== MSMEG_6173 (Morphological differentiation-associated protein), Mycolicibacterium smegmatis ==

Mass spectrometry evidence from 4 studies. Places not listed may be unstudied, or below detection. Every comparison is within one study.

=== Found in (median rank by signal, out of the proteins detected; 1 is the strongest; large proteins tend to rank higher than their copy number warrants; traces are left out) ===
• cultured cells: #1500 of 3600 (4 studies, 870 to 1900)

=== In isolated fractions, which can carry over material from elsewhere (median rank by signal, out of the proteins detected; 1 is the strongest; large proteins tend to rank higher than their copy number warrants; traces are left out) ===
• cultured cells, ribosomes: #920 of 3100 (1 study)

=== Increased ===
• Mycolicibacterium smegmatis MC2 155 cultures grown in 7H9 medium; heat shock 45 °C for 3 h vs 37 °C, wild type: 1.7-fold (n=3)